## Chlorocebus sabaeus Actin like 6A (ACTL6A)

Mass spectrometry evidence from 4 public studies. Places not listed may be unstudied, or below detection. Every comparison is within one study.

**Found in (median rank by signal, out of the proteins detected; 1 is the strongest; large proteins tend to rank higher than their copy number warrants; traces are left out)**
COS-7 cells	no. 1000 of 7900 (1 study)
Vero E6 cells	no. 1900 of 5100 (2 studies, 960 to 2800)
Vero E6 cells (Chlorocebus sabaeus with Severe acute respiratory syndrome coronavirus 2)	no. 1900 of 4400 (3 studies, 1300 to 2400)